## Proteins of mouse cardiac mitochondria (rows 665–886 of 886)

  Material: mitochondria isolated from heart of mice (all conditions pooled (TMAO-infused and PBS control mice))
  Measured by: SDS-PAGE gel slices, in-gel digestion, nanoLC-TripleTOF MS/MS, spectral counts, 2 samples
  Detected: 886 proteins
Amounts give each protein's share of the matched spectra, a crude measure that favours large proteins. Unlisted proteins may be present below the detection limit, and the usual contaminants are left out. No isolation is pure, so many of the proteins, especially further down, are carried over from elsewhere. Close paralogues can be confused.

symbol	protein	share (ppm)	found in	known location
Gpx1	Glutathione peroxidase 1	140	2/2	cytoplasm and mitochondrion
Rab3a	Ras-related protein Rab-3A	140	2/2	cytoplasm and cytosol
Rps19	Small ribosomal subunit protein eS19	140	2/2	cytoplasm and nucleus
S100a10	Protein S100-A10	140	2/2	
Ehhadh	Peroxisomal bifunctional enzyme	120	1/2	peroxisome
Atp1a2	Sodium/potassium-transporting ATPase subunit alpha-2	120	2/2	membrane and cell membrane
Acyp2	Acylphosphatase-2	120	2/2	
Slc25a42	Mitochondrial coenzyme A transporter SLC25A42	120	2/2	mitochondrion
Mrpl9	Large ribosomal subunit protein bL9m	120	2/2	mitochondrion
Fam136a	Protein FAM136A	120	2/2	
Tmem143	Transmembrane protein 143	120	2/2	membrane
Cebpzos	Protein CEBPZOS	120	2/2	mitochondrion
Rab22a	Ras-related protein Rab-22A	120	2/2	endosome membrane and cell membrane
Cavin4	Caveolae-associated protein 4	120	2/2	cytoplasm and myofibril
Fth1	Ferritin heavy chain	120	2/2	cytoplasm and cytoplasmic vesicle
Ctsf	Cathepsin F	120	2/2	lysosome
Selenbp2	Selenium-binding protein 2	120	2/2	nucleus and cytoplasm
Ttr	Transthyretin	120	2/2	secreted
Myl12b	Myosin regulatory light chain 12B	120	2/2	
Pdia4	Protein disulfide-isomerase A4	120	2/2	endoplasmic reticulum and melanosome
Rab5b	Ras-related protein Rab-5B	120	2/2	cell membrane and early endosome membrane
Pex16	Peroxisomal membrane protein PEX16	120	2/2	peroxisome
Mrpl24	Large ribosomal subunit protein uL24m	120	2/2	mitochondrion
Dstn	Destrin	120	2/2	
Hint1	Adenosine 5'-monophosphoramidase HINT1	120	2/2	cytoplasm and nucleus
Gna11	Guanine nucleotide-binding protein subunit alpha-11	120	2/2	cell membrane and cytoplasm
Ctsh	Pro-cathepsin H	120	2/2	lysosome
Smim26	Gene model 561, (NCBI)	120	2/2	
Cav3	Caveolin-3	120	2/2	Golgi and cell membrane
Smim12	Small integral membrane protein 12	120	2/2	membrane
Cend1	Cell cycle exit and neuronal differentiation protein 1	120	2/2	membrane
Mrpl17	Large ribosomal subunit protein bL17m	120	2/2	mitochondrion
Pptc7	Protein phosphatase PTC7 homolog	120	2/2	mitochondrion
Mtres1	Mitochondrial transcription rescue factor 1	120	2/2	mitochondrion
Ckmt1	Creatine kinase U-type, mitochondrial	120	2/2	mitochondrion
Mrps26	Small ribosomal subunit protein mS26	120	2/2	mitochondrion
Ctnna1	Catenin alpha-1	120	2/2	cytoplasm and cytoskeleton
Myl6	Myosin light polypeptide 6	120	2/2	
Art3	Ecto-ADP-ribosyltransferase 3	120	2/2	cell membrane
Lars2	Probable leucine--tRNA ligase, mitochondrial	110	2/2	mitochondrion
Txnrd2	Thioredoxin reductase 2, mitochondrial	110	2/2	mitochondrion
Dpysl2	Dihydropyrimidinase-related protein 2	110	2/2	cytoplasm and cytosol
Coa7	Cytochrome c oxidase assembly factor 7	110	2/2	mitochondrion
Nudt12	NAD-capped RNA hydrolase NUDT12	110	2/2	cytoplasm and peroxisome
Rpl18	Large ribosomal subunit protein eL18	110	2/2	cytoplasm and cytosol
Lamtor1	Ragulator complex protein LAMTOR1	110	2/2	lysosome and late endosome membrane
Gpc1	Glypican-1	110	2/2	cell membrane and endosome
Pdp1	[Pyruvate dehydrogenase [acetyl-transferring]]-phosphatase 1, mitochondrial	110	2/2	mitochondrion
Psmb6	Proteasome subunit beta type-6	110	2/2	cytoplasm and nucleus
Rps5	Small ribosomal subunit protein uS7	110	2/2	cytoplasm and nucleus
Mrpl40	Large ribosomal subunit protein mL40	110	2/2	mitochondrion
Bola1	BolA-like protein 1	110	2/2	mitochondrion
Hint3	Adenosine 5'-monophosphoramidase HINT3	100	2/2	cytoplasm and nucleus
Aqp1	Aquaporin-1	100	2/2	cell membrane
Iba57	Iron-sulfur cluster assembly factor IBA57, mitochondrial	100	2/2	mitochondrion
Rps7	Small ribosomal subunit protein eS7	100	2/2	cytoplasm and cytoskeleton
Ephx1	Epoxide hydrolase 1	100	2/2	microsome membrane and endoplasmic reticulum
Iscu	Iron-sulfur cluster assembly enzyme ISCU	100	2/2	mitochondrion
Fdxr	NADPH:adrenodoxin oxidoreductase, mitochondrial	100	2/2	mitochondrion
Lamp1	Lysosome-associated membrane glycoprotein 1	100	2/2	lysosome and endosome membrane
Suox	Sulfite oxidase, mitochondrial	100	2/2	mitochondrion
Ppp2r1a	Serine/threonine-protein phosphatase 2A 65 kDa regulatory subunit A alpha isoform	100	2/2	cytoplasm and nucleus
Synj2bp	Synaptojanin-2-binding protein	100	2/2	mitochondrion and cytoplasm
Clpb	Mitochondrial disaggregase	100	2/2	mitochondrion
Uqcc1	Ubiquinol-cytochrome c reductase complex assembly factor 1	100	2/2	mitochondrion and cytoplasmic vesicle
Hras	GTPase HRas	100	2/2	cell membrane and Golgi
Gsta4	Glutathione S-transferase A4	100	2/2	cytoplasm
Eno1	Alpha-enolase	100	2/2	cytoplasm and cell membrane
Tmed9	Transmembrane emp24 domain-containing protein 9	100	2/2	endoplasmic reticulum and Golgi
Gfer	FAD-linked sulfhydryl oxidase ALR	100	2/2	mitochondrion
Lmna	Prelamin-A/C	89	1/2	nucleus and nucleoplasm
Mrpl48	Large ribosomal subunit protein mL48	89	1/2	mitochondrion
Psma7	Proteasome subunit alpha type-7	88	2/2	cytoplasm and nucleus
Rpl35a	Large ribosomal subunit protein eL33	88	2/2	cytoplasm
Cst3	Cystatin-C	88	2/2	secreted
Mrpl20	Large ribosomal subunit protein bL20m	88	2/2	mitochondrion
Rpl26	Large ribosomal subunit protein uL24	88	2/2	cytoplasm
Coq4	Ubiquinone biosynthesis protein COQ4 homolog, mitochondrial	88	2/2	mitochondrion
Psma5	Proteasome subunit alpha type-5	88	2/2	cytoplasm and nucleus
Pcbd2	Pterin-4-alpha-carbinolamine dehydratase 2	88	2/2	
Actn1	Alpha-actinin-1	88	2/2	cytoplasm and cytoskeleton
Dynlrb1	Dynein light chain roadblock-type 1	88	2/2	cytoplasm and cytoskeleton
Gk	Glycerol kinase	88	2/2	mitochondrion and nucleus
Psma6	Proteasome subunit alpha type-6	88	2/2	cytoplasm and nucleus
Rps14	Small ribosomal subunit protein uS11	88	2/2	cytoplasm and nucleus
Dhodh	Dihydroorotate dehydrogenase (quinone), mitochondrial	88	2/2	mitochondrion
Mrps21	Small ribosomal subunit protein bS21m	88	2/2	mitochondrion
Ndufaf1	Complex I intermediate-associated protein 30, mitochondrial	88	2/2	mitochondrion
Lamtor3	Ragulator complex protein LAMTOR3	88	2/2	late endosome membrane
Plin2	Perilipin-2	88	2/2	membrane and lipid droplet
Arpc4	Actin-related protein 2/3 complex subunit 4	88	2/2	cytoplasm and cytoskeleton
Glo1	Lactoylglutathione lyase	88	2/2	
Sgca	Alpha-sarcoglycan	88	2/2	cell membrane and sarcolemma
Gadd45gip1	Large ribosomal subunit protein mL64	88	2/2	mitochondrion and nucleus
Slc8a1	Sodium/calcium exchanger 1	88	2/2	cell membrane
Nit2	Omega-amidase NIT2	88	2/2	cytoplasm
Oxsm	3-oxoacyl-[acyl-carrier-protein] synthase, mitochondrial	87	2/2	mitochondrion
Rexo2	Oligoribonuclease, mitochondrial	87	2/2	mitochondrion and cytoplasm
Ifitm3	Interferon-induced transmembrane protein 3	87	2/2	cell membrane and late endosome membrane
Atp5if1	ATPase inhibitor, mitochondrial	87	2/2	mitochondrion
Glul	Glutamine synthetase	87	2/2	cytoplasm and cytosol
Erp44	Endoplasmic reticulum resident protein 44	87	2/2	endoplasmic reticulum
Mrps27	Small ribosomal subunit protein mS27	87	2/2	cytoplasm and mitochondrion
Mrpl19	Large ribosomal subunit protein bL19m	87	2/2	mitochondrion
Pgrmc1	Membrane-associated progesterone receptor component 1	87	2/2	microsome membrane and endoplasmic reticulum
Armc1	Armadillo repeat-containing protein 1	87	2/2	cytoplasm and mitochondrion
Sdhaf1	Succinate dehydrogenase assembly factor 1, mitochondrial	87	2/2	mitochondrion
Gpd1	Glycerol-3-phosphate dehydrogenase [NAD(+)], cytoplasmic	87	2/2	cytoplasm
Mrps11	Small ribosomal subunit protein uS11m	87	2/2	mitochondrion
Pigbos1	MCG1034862	87	2/2	
Vamp2	Vesicle-associated membrane protein 2	87	2/2	cytoplasmic vesicle and secretory vesicle
Comtd1	Catechol O-methyltransferase domain-containing protein 1	87	2/2	membrane
Mrpl34	Large ribosomal subunit protein bL34m	87	2/2	mitochondrion
Ppt1	Palmitoyl-protein thioesterase 1	87	2/2	lysosome and secreted
Nudt2	Bis(5'-nucleosyl)-tetraphosphatase [asymmetrical]	87	2/2	
Abhd10	Palmitoyl-protein thioesterase ABHD10, mitochondrial	87	2/2	mitochondrion
Eef1g	Elongation factor 1-gamma	87	2/2	
Plbd1	Phospholipase B-like 1	71	1/2	lysosome
Flot2	Flotillin-2	71	1/2	cell membrane and membrane
Slc25a1	Tricarboxylate transport protein, mitochondrial	71	1/2	mitochondrion
Opa3	Optic atrophy 3 protein homolog	70	2/2	mitochondrion
Rpl4	Large ribosomal subunit protein uL4	70	2/2	cytoplasm
Acsf3	Malonate--CoA ligase ACSF3, mitochondrial	70	2/2	mitochondrion
Chp1	Calcineurin B homologous protein 1	70	2/2	nucleus and cytoplasm
Mrpl14	Large ribosomal subunit protein uL14m	70	2/2	mitochondrion
Rps10	Small ribosomal subunit protein eS10	70	2/2	cytoplasm and nucleus
Fdx2	Ferredoxin-2, mitochondrial	70	2/2	mitochondrion
Lonp2	Lon protease homolog 2, peroxisomal	70	2/2	peroxisome
Dmd	Dystrophin	70	2/2	cell membrane and sarcolemma
Bola3	BolA-like protein 3	70	2/2	mitochondrion
Mrps35	Small ribosomal subunit protein mS35	70	2/2	mitochondrion
Mrps5	Small ribosomal subunit protein uS5m	70	2/2	mitochondrion
Rpn1	Dolichyl-diphosphooligosaccharide--protein glycosyltransferase subunit 1	70	2/2	endoplasmic reticulum
Timmdc1	Complex I assembly factor TIMMDC1, mitochondrial	70	2/2	mitochondrion
Oxa1l	Mitochondrial inner membrane protein OXA1L	70	2/2	mitochondrion
Atp1b3	Sodium/potassium-transporting ATPase subunit beta-3	70	2/2	apical cell membrane and basolateral cell membrane
Gng11	Guanine nucleotide-binding protein G(I)/G(S)/G(O) subunit gamma-11	70	2/2	cell membrane
Itm2b	Integral membrane protein 2B	70	2/2	Golgi and cell membrane
Slc25a24	Mitochondrial adenyl nucleotide antiporter SLC25A24	70	2/2	mitochondrion
Ttn	Titin	70	2/2	cytoplasm and nucleus
Hars2	Histidine--tRNA ligase, mitochondrial	70	2/2	mitochondrion
Mrpl37	Large ribosomal subunit protein mL37	70	2/2	mitochondrion
Npc2	NPC intracellular cholesterol transporter 2	70	2/2	secreted and endoplasmic reticulum
Mrpl45	Large ribosomal subunit protein mL45	70	2/2	mitochondrion
Nit1	Deaminated glutathione amidase	70	2/2	mitochondrion and cytoplasm
Acbd5	Acyl-CoA-binding domain-containing protein 5	70	2/2	peroxisome
Pnpla8	Calcium-independent phospholipase A2-gamma	70	2/2	endoplasmic reticulum and mitochondrion
Septin7	Septin-7	70	2/2	cytoplasm and chromosome
Mrps30	Large ribosomal subunit protein mL65	70	2/2	mitochondrion
Dtymk	Thymidylate kinase	70	2/2	
Rpsa	Small ribosomal subunit protein uS2	70	2/2	cell membrane and cytoplasm
Rpl21	Large ribosomal subunit protein eL21	70	2/2	cytoplasm and cytosol
Hdhd5	Haloacid dehalogenase-like hydrolase domain-containing 5	70	2/2	
Ssr4	Translocon-associated protein subunit delta	70	2/2	endoplasmic reticulum
Itga7	Integrin alpha-7	70	2/2	membrane
Cmbl	Carboxymethylenebutenolidase homolog	69	2/2	cytoplasm and cytosol
Rmnd1	Required for meiotic nuclear division protein 1 homolog	69	2/2	mitochondrion
Ube2l3	Ubiquitin-conjugating enzyme E2 L3	69	2/2	nucleus and cytoplasm
Mrpl55	Large ribosomal subunit protein mL55	69	2/2	mitochondrion
Cox16	Cytochrome c oxidase assembly protein COX16 homolog, mitochondrial	69	2/2	mitochondrion
Capns1	Calpain small subunit 1	69	2/2	cytoplasm and cell membrane
Rpl8	Large ribosomal subunit protein uL2	69	2/2	cytoplasm
Qdpr	Dihydropteridine reductase	69	2/2	
Atpaf1	ATP synthase mitochondrial F1 complex assembly factor 1	69	2/2	mitochondrion
Timm8b	Mitochondrial import inner membrane translocase subunit Tim8 B	69	2/2	mitochondrion
Bcs1l	Mitochondrial chaperone BCS1	53	1/2	mitochondrion
Borcs5	BLOC-1-related complex subunit 5	53	1/2	lysosome
Gsdma	Gasdermin-A	53	1/2	cytoplasm and perinuclear region
Emc4	ER membrane protein complex subunit 4	53	1/2	endoplasmic reticulum
Mrpl21	Large ribosomal subunit protein bL21m	53	1/2	mitochondrion
Tbrg4	FAST kinase domain-containing protein 4	53	1/2	mitochondrion
Aldh3a2	Aldehyde dehydrogenase family 3 member A2	53	1/2	membrane and microsome membrane
Mtnd5	NADH-ubiquinone oxidoreductase chain 5	53	1/2	mitochondrion
Rpl7a	Large ribosomal subunit protein eL8	53	1/2	cytoplasm
Lrrc15	Leucine-rich repeat-containing protein 15	53	1/2	cell membrane
Sco2	Protein SCO2 homolog, mitochondrial	53	1/2	mitochondrion
Poldip2	Polymerase delta-interacting protein 2	53	1/2	mitochondrion and nucleus
Mrpl16	Large ribosomal subunit protein uL16m	53	1/2	mitochondrion
Manf	Mesencephalic astrocyte-derived neurotrophic factor	53	2/2	secreted and endoplasmic reticulum
Lyrm2	LYR motif-containing protein 2	53	2/2	mitochondrion
Tmem70	Transmembrane protein 70, mitochondrial	53	2/2	mitochondrion
Mrps14	Small ribosomal subunit protein uS14m	53	2/2	mitochondrion
Eif5a	Eukaryotic translation initiation factor 5A-1	53	2/2	cytoplasm and nucleus
Adipoq	Adiponectin	53	2/2	secreted
Naalad2	N-acetylated-alpha-linked acidic dipeptidase 2	53	2/2	cell membrane
Crip2	Cysteine-rich protein 2	53	2/2	
Ldhd	Probable D-lactate dehydrogenase, mitochondrial	53	2/2	mitochondrion
Tomm40	Mitochondrial import receptor subunit TOM40 homolog	53	2/2	mitochondrion
Gaa	Lysosomal alpha-glucosidase	53	2/2	lysosome
Snap23	Synaptosomal-associated protein 23	53	2/2	cell membrane and synapse
Rpl32	Large ribosomal subunit protein eL32	53	2/2	cytoplasm
Tars2	Threonine--tRNA ligase, mitochondrial	53	2/2	mitochondrion
Nlrx1	NLR family member X1	53	2/2	mitochondrion
Rhog	Rho-related GTP-binding protein RhoG	53	2/2	cell membrane
Mcat	Malonyl-CoA-acyl carrier protein transacylase, mitochondrial	53	2/2	mitochondrion
Psmb1	Proteasome subunit beta type-1	53	2/2	cytoplasm and nucleus
Serpina3k	Serine protease inhibitor A3K	52	2/2	secreted
Mrps28	Small ribosomal subunit protein bS1m	52	2/2	mitochondrion
Rps20	Small ribosomal subunit protein uS10	52	2/2	cytoplasm
Mrpl44	Large ribosomal subunit protein mL44	52	2/2	mitochondrion
Rdh13	Retinol dehydrogenase 13	52	2/2	mitochondrion
Ttc19	Tetratricopeptide repeat protein 19, mitochondrial	52	2/2	mitochondrion
Vcl	Vinculin	52	2/2	cell membrane and cell junction
Anp32a	Acidic leucine-rich nuclear phosphoprotein 32 family member A	52	2/2	nucleus and cytoplasm
Nucb1	Nucleobindin-1	52	2/2	Golgi and cytoplasm
Lnpep	Leucyl-cystinyl aminopeptidase	52	2/2	cell membrane and endomembrane system
Cobll1	Cordon-bleu protein-like 1	52	2/2	
Cdh2	Cadherin-2	52	2/2	cell membrane and sarcolemma
Eif3a	Eukaryotic translation initiation factor 3 subunit A	52	2/2	cytoplasm and cytoskeleton
Ran	GTP-binding nuclear protein Ran	52	2/2	nucleus and cytoplasm
Tefm	Transcription elongation factor, mitochondrial	52	2/2	mitochondrion
Kif5b	Kinesin-1 heavy chain	52	2/2	cytoplasm and cytoskeleton
Clpx	ATP-dependent clpX-like chaperone, mitochondrial	52	2/2	mitochondrion
Psma4	Proteasome subunit alpha type-4	52	2/2	cytoplasm and nucleus
Gfm2	Ribosome-releasing factor 2, mitochondrial	52	2/2	mitochondrion
Erp29	Endoplasmic reticulum resident protein 29	52	2/2	endoplasmic reticulum and melanosome
Rap2a	Ras-related protein Rap-2a	52	2/2	midbody and cell projection
Dnajc28	DnaJ homolog subfamily C member 28	52	2/2	
Trappc3	Trafficking protein particle complex subunit 3	52	1/2	Golgi and endoplasmic reticulum
Txndc12	Thioredoxin domain-containing protein 12	52	1/2	endoplasmic reticulum
Higd2a	HIG1 domain family member 2A	52	1/2	mitochondrion
Rps28	Small ribosomal subunit protein eS28	52	1/2	cytoplasm and cytosol